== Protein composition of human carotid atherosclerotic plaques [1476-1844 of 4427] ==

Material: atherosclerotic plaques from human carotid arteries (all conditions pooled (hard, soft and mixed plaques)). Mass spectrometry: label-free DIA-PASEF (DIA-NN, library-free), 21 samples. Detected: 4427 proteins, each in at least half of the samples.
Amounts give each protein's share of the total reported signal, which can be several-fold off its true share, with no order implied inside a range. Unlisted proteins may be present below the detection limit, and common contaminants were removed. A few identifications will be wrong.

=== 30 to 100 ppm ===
Gene name	Name
ABCE1	ATP-binding cassette sub-family E member 1
ABI1	Abl interactor 1
ACOT1	Acyl-coenzyme A thioesterase 1
ACOT13	Acyl-coenzyme A thioesterase 13
ACP1	Low molecular weight phosphotyrosine protein phosphatase
ACSL3	Fatty acid CoA ligase Acsl3
ADD1	Alpha-adducin
ADSL	Adenylosuccinate lyase
ADSS2	Adenylosuccinate synthetase isozyme 2
AHNAK2	Protein AHNAK2
AIFM1	Apoptosis-inducing factor 1, mitochondrial
AIMP1	Aminoacyl tRNA synthase complex-interacting multifunctional protein 1
AKT1	RAC-alpha serine/threonine-protein kinase
ALAD	Delta-aminolevulinic acid dehydratase
ALDH1A2	Retinal dehydrogenase 2
ALDH1L1	Cytosolic 10-formyltetrahydrofolate dehydrogenase
ALDH7A1	Alpha-aminoadipic semialdehyde dehydrogenase
ALOX5	Polyunsaturated fatty acid 5-lipoxygenase
ALYREF	THO complex subunit 4
ANGPTL4	Angiopoietin-related protein 4
ANKFY1	Rabankyrin-5
AP1G1	AP-1 complex subunit gamma-1
AP1M1	AP-1 complex subunit mu-1
AP3B1	AP-3 complex subunit beta-1
AP3D1	AP-3 complex subunit delta-1
ARHGAP4	Rho GTPase-activating protein 4
ARHGEF2	Rho guanine nucleotide exchange factor 2
ARL1	ADP-ribosylation factor-like protein 1
ARL3	ADP-ribosylation factor-like protein 3
ARRB1	Beta-arrestin-1
ARRB2	Beta-arrestin-2
ATG7	Ubiquitin-like modifier-activating enzyme ATG7
ATP5ME	ATP synthase F(0) complex subunit e, mitochondrial
ATP5MF	ATP synthase F(0) complex subunit f, mitochondrial
ATP5PF	ATP synthase peripheral stalk subunit F6, mitochondrial
ATP6AP1	V-type proton ATPase subunit S1
ATP6V1C1	V-type proton ATPase subunit C 1
ATP6V1D	V-type proton ATPase subunit D
ATRN	Attractin
B4GALT1	Beta-1,4-galactosyltransferase 1
BAG3	BAG family molecular chaperone regulator 3
BAX	Apoptosis regulator BAX
BAZ1A	Bromodomain adjacent to zinc finger domain protein 1A
BPGM	Bisphosphoglycerate mutase
BTD	Biotinidase
BZW1	eIF5-mimic protein 2
C11orf96	Uncharacterized protein C11orf96
CA3	Carbonic anhydrase 3
CAMK2G	Calcium/calmodulin-dependent protein kinase type II subunit gamma
CCDC25	Coiled-coil domain-containing protein 25
CD74	HLA class II histocompatibility antigen gamma chain
CD84	SLAM family member 5
CDH11	Cadherin-11
CDV3	Protein CDV3 homolog
CENPF	Centromere protein F
CES1	Liver carboxylesterase 1
CETP	Cholesteryl ester transfer protein
CFHR4	Complement factor H-related protein 4
CHI3L1	Chitinase-3-like protein 1
CHMP1B	Charged multivesicular body protein 1b
CHMP2A	Charged multivesicular body protein 2a
CHORDC1	Cysteine and histidine-rich domain-containing protein 1
CHST14	Carbohydrate sulfotransferase 14
CIRBP	Cold-inducible RNA-binding protein
CNP	2',3'-cyclic-nucleotide 3'-phosphodiesterase
COL16A1	Collagen alpha-1(XVI) chain
COMP	Cartilage oligomeric matrix protein
COPB2	Coatomer subunit beta'
COPS4	COP9 signalosome complex subunit 4
CORO7	Coronin-7
COX5A	Cytochrome c oxidase subunit 5A, mitochondrial
CPPED1	Serine/threonine-protein phosphatase CPPED1
CRKL	Crk-like protein
CRYL1	Lambda-crystallin homolog
CSF1R	Macrophage colony-stimulating factor 1 receptor
CTNNA1	Catenin alpha-1
CTNNB1	Catenin beta-1
CTSH	Pro-cathepsin H
CXCL16	C-X-C motif chemokine 16
CYB5A	Cytochrome b5
CYFIP2	Cytoplasmic FMR1-interacting protein 2
DAPK3	Death-associated protein kinase 3
DBN1	Drebrin
DCTN1	Dynactin subunit 1
DDTL/DDT	D-dopachrome decarboxylase-like protein
DES	Desmin
DHX15	ATP-dependent RNA helicase DHX15
DIAPH1	Protein diaphanous homolog 1
DLGAP5	Disks large-associated protein 5
DNM1L	Dynamin-1-like protein
DNM2	Dynamin-2
DPP3	Dipeptidyl peptidase 3
DPYD	Dihydropyrimidine dehydrogenase [NADP(+)]
DR1	Protein Dr1
DSP	Desmoplakin
DUSP3	Dual specificity protein phosphatase 3
EFHD1	EF-hand domain-containing protein D1
EIF1B/EIF1	Eukaryotic translation initiation factor 1b
EIF2B1	Translation initiation factor eIF2B subunit alpha
EIF3B	Eukaryotic translation initiation factor 3 subunit B
EIF3CL/EIF3C	Eukaryotic translation initiation factor 3 subunit C-like protein
EIF3I	Eukaryotic translation initiation factor 3 subunit I
EIF3J	Eukaryotic translation initiation factor 3 subunit J
EIF3L	Eukaryotic translation initiation factor 3 subunit L
EIF4A2	Eukaryotic initiation factor 4A-II
EIF4E	Eukaryotic translation initiation factor 4E
EIF4H	Eukaryotic translation initiation factor 4H
EIF5	Eukaryotic translation initiation factor 5
EIF6	Eukaryotic translation initiation factor 6
EMILIN2	EMILIN-2
ENAH	Protein enabled homolog
EPB41	Protein 4.1
EPB41L2	Band 4.1-like protein 2
EPS8	Epidermal growth factor receptor kinase substrate 8
EXOC2	Exocyst complex component 2
FAM180A	Protein FAM180A
FAM20C	Extracellular serine/threonine protein kinase FAM20C
FARSB	Phenylalanine--tRNA ligase beta subunit
FBXO7	F-box only protein 7
FCGR1A	High affinity immunoglobulin gamma Fc receptor I
FDPS	Farnesyl pyrophosphate synthase
FH	Fumarate hydratase, mitochondrial
FLOT1	Flotillin-1
FNDC1	Fibronectin type III domain-containing protein 1
G3BP1	Ras GTPase-activating protein-binding protein 1
GAL3ST4	Galactose-3-O-sulfotransferase 4
GALNT2	Polypeptide N-acetylgalactosaminyltransferase 2
GATD3	Glutamine amidotransferase-like class 1 domain-containing protein 3, mitochondrial
GBA1	Lysosomal acid glucosylceramidase
GET3	ATPase GET3
GFPT1	Glutamine--fructose-6-phosphate aminotransferase [isomerizing] 1
GGT5	Glutathione hydrolase 5 proenzyme
GIMAP4	GTPase IMAP family member 4
GLG1	Golgi apparatus protein 1
GLRX3	Glutaredoxin-3
GLS	Glutaminase kidney isoform, mitochondrial
GMFB	Glia maturation factor beta
GNA13	Guanine nucleotide-binding protein subunit alpha-13
GNB2	Guanine nucleotide-binding protein G(I)/G(S)/G(T) subunit beta-2
GNS	N-acetylglucosamine-6-sulfatase
GOLT1B	Vesicle transport protein GOT1B
GPD1L	Glycerol-3-phosphate dehydrogenase 1-like protein
GSDMD	Gasdermin-D
GSDME	Gasdermin-E
H1-2	Histone H1.2
HARS1	Histidine--tRNA ligase, cytoplasmic
HLA-B	HLA class I histocompatibility antigen, B alpha chain
HLA-C	HLA class I histocompatibility antigen, C alpha chain
HLA-DQB1	HLA class II histocompatibility antigen, DQ beta 1 chain
HM13	Signal peptide peptidase
HMGB1	High mobility group protein B1
HMGN5	High mobility group nucleosome-binding domain-containing protein 5
HNRNPA0	Heterogeneous nuclear ribonucleoprotein A0
HNRNPH3	Heterogeneous nuclear ribonucleoprotein H3
HSPH1	Heat shock protein 105 kDa
ICAM1	Intercellular adhesion molecule 1
IFI16	Gamma-interferon-inducible protein 16
IGFBP2	Insulin-like growth factor-binding protein 2
IGFBP6	Insulin-like growth factor-binding protein 6
IGHV3-38	Probable non-functional immunoglobulin heavy variable 3-38
IGHV3-74	Immunoglobulin heavy variable 3-74
IGKV2D-24	Probable non-functional immunoglobulin kappa variable 2D-24
IGLV3-10	Immunoglobulin lambda variable 3-10
IGLV9-49	Immunoglobulin lambda variable 9-49
IL34	Interleukin-34
INF2	Inverted formin-2
INHBC	Inhibin beta C chain
INPP5A	Inositol polyphosphate-5-phosphatase A
INTS4	Integrator complex subunit 4
ITGA2	Integrin alpha-2
ITGA5	Integrin alpha-5
ITGAL	Integrin alpha-L
ITLN1	Intelectin-1
KCNAB2	Voltage-gated potassium channel subunit beta-2
KHDRBS1	KH domain-containing, RNA-binding, signal transduction-associated protein 1
LAMTOR1	Ragulator complex protein LAMTOR1
LAMTOR3	Ragulator complex protein LAMTOR3
LCN2	Neutrophil gelatinase-associated lipocalin
LDB3	LIM domain-binding protein 3
LIMCH1	LIM and calponin homology domains-containing protein 1
LIMS1/LIMS2	LIM and senescent cell antigen-like-containing domain protein 1
LIN7C	Protein lin-7 homolog C
LMO7	LIM domain only protein 7
LONP1	Lon protease homolog, mitochondrial
LOXL2	Lysyl oxidase homolog 2
LRPPRC	Leucine-rich PPR motif-containing protein, mitochondrial
LRRC17	Leucine-rich repeat-containing protein 17
LRRC47	Leucine-rich repeat-containing protein 47
LRRFIP1	Leucine-rich repeat flightless-interacting protein 1
LSM3	U6 snRNA-associated Sm-like protein LSm3
LYPLA1	Acyl-protein thioesterase 1
LYPLA2	Acyl-protein thioesterase 2
LZIC	Protein LZIC
M6PR	Cation-dependent mannose-6-phosphate receptor
MACROH2A2	Core histone macro-H2A.2
MAGOHB	Protein mago nashi homolog 2
MAP1S	Microtubule-associated protein 1S
MAPK14	Mitogen-activated protein kinase 14
MARS1	Methionine--tRNA ligase, cytoplasmic
MATN2	Matrilin-2
MDP1	Magnesium-dependent phosphatase 1
ME1	NADP-dependent malic enzyme
MFSD10	Major facilitator superfamily domain-containing protein 10
MGST3	Glutathione S-transferase 3, mitochondrial
MICAL1	[F-actin]-monooxygenase MICAL1
MICAL2	[F-actin]-monooxygenase MICAL2
MMP14	Matrix metalloproteinase-14
MMP19	Matrix metalloproteinase-19
MMP7	Matrilysin
MMRN2	Multimerin-2
MOB1B/MOB1A	MOB kinase activator 1B
MRAS	Ras-related protein M-Ras
MST1	Hepatocyte growth factor-like protein
MX1	Interferon-induced GTP-binding protein Mx1
MXRA5	Matrix-remodeling-associated protein 5
MXRA8	Matrix remodeling-associated protein 8
MYO1B	Unconventional myosin-Ib
MYO1E	Unconventional myosin-Ie
NAP1L1	Nucleosome assembly protein 1-like 1
NDUFS3	NADH dehydrogenase [ubiquinone] iron-sulfur protein 3, mitochondrial
NDUFS5	NADH dehydrogenase [ubiquinone] iron-sulfur protein 5
NDUFV2	NADH dehydrogenase [ubiquinone] flavoprotein 2, mitochondrial
NEDD8	Ubiquitin-like protein NEDD8
NEGR1	Neuronal growth regulator 1
NIT1	Deaminated glutathione amidase
NOP58	Nucleolar protein 58
NQO1	NAD(P)H dehydrogenase [quinone] 1
OAT	Ornithine aminotransferase, mitochondrial
OLA1	Obg-like ATPase 1
OPA1	Dynamin-like GTPase OPA1, mitochondrial
PAICS	Bifunctional phosphoribosylaminoimidazole carboxylase/phosphoribosylaminoimidazole succinocarboxamide synthetase
PCBP3/PCBP1/PCBP2	Poly(rC)-binding protein 3
PDAP1	28 kDa heat- and acid-stable phosphoprotein
PDCD10	Programmed cell death protein 10
PDHA1	Pyruvate dehydrogenase E1 component subunit alpha, somatic form, mitochondrial
PECAM1	Platelet endothelial cell adhesion molecule
PEF1	Peflin
PGM3	Phosphoacetylglucosamine mutase
PKN1	Serine/threonine-protein kinase N1
PLEKHO2	Pleckstrin homology domain-containing family O member 2
PLXNB2	Plexin-B2
PML	Protein PML
POR	NADPH--cytochrome P450 reductase
PPME1	Protein phosphatase methylesterase 1
PPP1R12A	Protein phosphatase 1 regulatory subunit 12A
PPP1R12C	Protein phosphatase 1 regulatory subunit 12C
PPP1R7	Protein phosphatase 1 regulatory subunit 7
PPP2CA	Serine/threonine-protein phosphatase 2A catalytic subunit alpha isoform
PPP2R2A	Serine/threonine-protein phosphatase 2A 55 kDa regulatory subunit B alpha isoform
PPP2R5D	Serine/threonine-protein phosphatase 2A 56 kDa regulatory subunit delta isoform
PRKAA1	5'-AMP-activated protein kinase catalytic subunit alpha-1
PRKACB	cAMP-dependent protein kinase catalytic subunit beta
PRPSAP2	Phosphoribosyl pyrophosphate synthase-associated protein 2
PSMB5	Proteasome subunit beta type-5
PSMC1	26S proteasome regulatory subunit 4
PSMC4	26S proteasome regulatory subunit 6B
PSMD10	26S proteasome non-ATPase regulatory subunit 10
PSMD13	26S proteasome non-ATPase regulatory subunit 13
PSMD4	26S proteasome non-ATPase regulatory subunit 4
PSMD6	26S proteasome non-ATPase regulatory subunit 6
PTGS1	Prostaglandin G/H synthase 1
PTPA	Serine/threonine-protein phosphatase 2A activator
PTPRE	Receptor-type tyrosine-protein phosphatase epsilon
PTTG1IP	Pituitary tumor-transforming gene 1 protein-interacting protein
PXDN	Peroxidasin homolog
QDPR	Dihydropteridine reductase
QNG1	Queuosine 5'-phosphate N-glycosylase/hydrolase
RAB32	Ras-related protein Rab-32
RAD23A	UV excision repair protein RAD23 homolog A
RAI14	Ankycorbin
RALA	Ras-related protein Ral-A
RBM8A	RNA-binding protein 8A
RCN1	Reticulocalbin-1
RDH11	Retinol dehydrogenase 11
RENBP	N-acylglucosamine 2-epimerase
RHOA	Transforming protein RhoA
RIC8A	Chaperone Ric-8A
RNASET2	Ribonuclease T2
RPA1	Replication protein A 70 kDa DNA-binding subunit
RPE	Ribulose-phosphate 3-epimerase
RPL32	Large ribosomal subunit protein eL32
RPS27/RPS27L	Small ribosomal subunit protein eS27
RPS29	Small ribosomal subunit protein uS14
RTCB	RNA-splicing ligase RtcB homolog
S100A13	Protein S100-A13
S100A16	Protein S100-A16
SCFD1	Sec1 family domain-containing protein 1
SCP2	Sterol carrier protein 2
SCRN1	Secernin-1
SEC23IP	SEC23-interacting protein
SEC24C	Protein transport protein Sec24C
SEMA3C	Semaphorin-3C
SEPTIN11	Septin-11
SERBP1	SERPINE1 mRNA-binding protein 1
SF3B1	Splicing factor 3B subunit 1
SFPQ	Splicing factor, proline- and glutamine-rich
SGCB	Beta-sarcoglycan
SIPA1	Signal-induced proliferation-associated protein 1
SKP1	S-phase kinase-associated protein 1
SLC25A12	Electrogenic aspartate/glutamate antiporter SLC25A12, mitochondrial
SLC25A20	Mitochondrial carnitine/acylcarnitine carrier protein
SLC27A1	Long-chain fatty acid transport protein 1
SLC2A3	Solute carrier family 2, facilitated glucose transporter member 3
SNAP23	Synaptosomal-associated protein 23
SNCA	Alpha-synuclein
SNRNP200	U5 small nuclear ribonucleoprotein 200 kDa helicase
SNRPE	Small nuclear ribonucleoprotein E
SNRPGP15/SNRPG	Putative small nuclear ribonucleoprotein G-like protein 15
SNX2	Sorting nexin-2
SORD	Sorbitol dehydrogenase
SORT1	Sortilin
SPCS2	Signal peptidase complex subunit 2
SPCS3	Signal peptidase complex subunit 3
SRM	Spermidine synthase
SRPRB	Signal recognition particle receptor subunit beta
SRSF7	Serine/arginine-rich splicing factor 7
SSBP1	Single-stranded DNA-binding protein, mitochondrial
STIM1	Stromal interaction molecule 1
STING1	Stimulator of interferon genes protein
STT3B	Dolichyl-diphosphooligosaccharide--protein glycosyltransferase subunit STT3B
STX12	Syntaxin-12
STXBP2	Syntaxin-binding protein 2
SUCLA2	Succinate--CoA ligase [ADP-forming] subunit beta, mitochondrial
SUCLG1	Succinate--CoA ligase [ADP/GDP-forming] subunit alpha, mitochondrial
SUCLG2	Succinate--CoA ligase [GDP-forming] subunit beta, mitochondrial
SUSD2	Sushi domain-containing protein 2
SVIL	Supervillin
SYNCRIP	Heterogeneous nuclear ribonucleoprotein Q
SYNPO	Synaptopodin
SYVN1	E3 ubiquitin-protein ligase synoviolin
TARS3/TARS1	Threonine--tRNA ligase 2, cytoplasmic
TCIRG1	V-type proton ATPase 116 kDa subunit a 3
TCN2	Transcobalamin-2
TFPI	Tissue factor pathway inhibitor
THBS3	Thrombospondin-3
THYN1	Thymocyte nuclear protein 1
TMCO1	Calcium load-activated calcium channel
TMED2	Transmembrane emp24 domain-containing protein 2
TMED7	Transmembrane emp24 domain-containing protein 7
TMEM11	Transmembrane protein 11, mitochondrial
TMEM14C	Transmembrane protein 14C
TMT1B	Thiol S-methyltransferase TMT1B
TNS3	Tensin-3
TOLLIP	Toll-interacting protein
TOM1	Target of Myb1 membrane trafficking protein
TRAPPC3	Trafficking protein particle complex subunit 3
TRIM25	E3 ubiquitin/ISG15 ligase TRIM25
TRIM28	Transcription intermediary factor 1-beta
TRIO	Triple functional domain protein
TRIP6	Thyroid receptor-interacting protein 6
TTC38	Tetratricopeptide repeat protein 38
TWF2	Twinfilin-2
TXNDC12	Thioredoxin domain-containing protein 12
U2AF1	Splicing factor U2AF 35 kDa subunit
UBA6	Ubiquitin-like modifier-activating enzyme 6
UBA7	Ubiquitin-like modifier-activating enzyme 7
UBE2L3	Ubiquitin-conjugating enzyme E2 L3
UBL4A	Ubiquitin-like protein 4A
UBR4	E3 ubiquitin-protein ligase UBR4
UGGT1	UDP-glucose:glycoprotein glucosyltransferase 1
USO1	General vesicular transport factor p115
VAC14	Protein VAC14 homolog
VPS4B	Vacuolar protein sorting-associated protein 4B
VWA5A	von Willebrand factor A domain-containing protein 5A
XPO1	Exportin-1
YARS1	Tyrosine--tRNA ligase, cytoplasmic
YBX1	Y-box-binding protein 1
YKT6	Synaptobrevin homolog YKT6
ZFYVE26	Zinc finger FYVE domain-containing protein 26